## FI02090p (Dmel\CG5001) in Drosophila melanogaster

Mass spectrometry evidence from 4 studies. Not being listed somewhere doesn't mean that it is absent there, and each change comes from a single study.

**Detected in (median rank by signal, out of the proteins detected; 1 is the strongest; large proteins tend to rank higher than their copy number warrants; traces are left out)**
prepupa — rank 1300 of 6900 (1 study)
larva — rank 1600 of 5100 (2 studies, 1400 to 1800)
female reproductive tract — rank 1100 of 1700 (1 study)

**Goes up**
indirect flight muscles of adult Drosophila melanogaster | salm knockdown vs wild type | 5.3x (n=2)

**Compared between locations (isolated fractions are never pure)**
Drosophila melanogaster | jump muscle vs flight muscle | 5.2x higher (n=2)